**Mus musculus Krt84 (Keratin, type II cuticular Hb4) [Q99M73]**

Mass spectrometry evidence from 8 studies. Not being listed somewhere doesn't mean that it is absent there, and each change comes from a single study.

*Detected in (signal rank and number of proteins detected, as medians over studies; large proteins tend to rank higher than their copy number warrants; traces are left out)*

forepaw — rank 190 of 3500 (1 study)
tear fluid — rank 140 of 1100 (1 study)
saliva — rank 270 of 2700 (1 study)
skin — rank 390 of 2600 (3 studies, 93 to 4600)
back skin dermis — rank 590 of 1900 (1 study)
ear dermis — rank 1000 of 2000 (1 study)

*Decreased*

back skin of adult mice; imiquimod with vehicle gel vs vehicle gel only: 2.6-fold (n=6)